Caenorhabditis elegans CELE_F32A5.8 – DeHydrogenases, Short chain

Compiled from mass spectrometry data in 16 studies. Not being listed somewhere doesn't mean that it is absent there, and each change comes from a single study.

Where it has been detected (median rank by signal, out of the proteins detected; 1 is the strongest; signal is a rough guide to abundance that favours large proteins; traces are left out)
- whole animal — #1800 of 5000 (3 studies, 1500 to 3600)
- larva — #1500 of 3300 (1 study)
- dauer larva — #1500 of 3100 (1 study)
- intestine — #1400 of 2100 (1 study)
- young adult — #2200 of 5200 (2 studies, 1600 to 2800)
- whole body — #2300 of 5100 (3 studies, 2100 to 2900)
- whole organism — #2500 of 4500 (5 studies, 1900 to 3500)

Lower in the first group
- day 5 vs day 1 of adulthood, wild type, in whole adult C. elegans worms: 1.9x (n=4)
- adult day 12 vs adult day 2, both control RNAi, in whole adult Caenorhabditis elegans worms fed E. coli HT115: 1.9x (n=5)

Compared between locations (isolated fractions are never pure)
- gonad vs intestine, tissue pooled from five worms, in Caenorhabditis elegans: quantified only in intestine, 5 worms (n=4)